Catalase (CAT), Canis lupus

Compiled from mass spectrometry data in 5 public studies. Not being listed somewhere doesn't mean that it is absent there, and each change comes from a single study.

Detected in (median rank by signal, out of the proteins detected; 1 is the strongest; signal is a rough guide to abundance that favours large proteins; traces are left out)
- mammary tumor: rank 51 of 2000 (1 study)
- MDCK cells (Canis lupus familiaris with Influenza A virus): rank 270 of 1300 (1 study)
- SI-6 cells (Canis lupus familiaris with Influenza A virus): rank 410 of 1300 (1 study)
- endothelial colony-forming cells: rank 1300 of 7200 (1 study)

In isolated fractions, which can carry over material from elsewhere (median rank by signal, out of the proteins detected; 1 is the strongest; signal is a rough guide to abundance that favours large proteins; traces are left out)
- jejunum, mucus: rank 360 of 3500 (1 study)
- duodenum, mucus: rank 380 of 3300 (1 study)
- cecum, mucus: rank 580 of 2700 (1 study)
- ileum, mucus: rank 730 of 3100 (1 study)
- distal colon, mucus: rank 810 of 3600 (1 study)
- proximal colon, mucus: rank 790 of 3200 (1 study)

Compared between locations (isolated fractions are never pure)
- pooled cerebrospinal fluid from dogs; SEC fraction 3 (EV-enriched) vs intact CSF: 15× higher (n=3)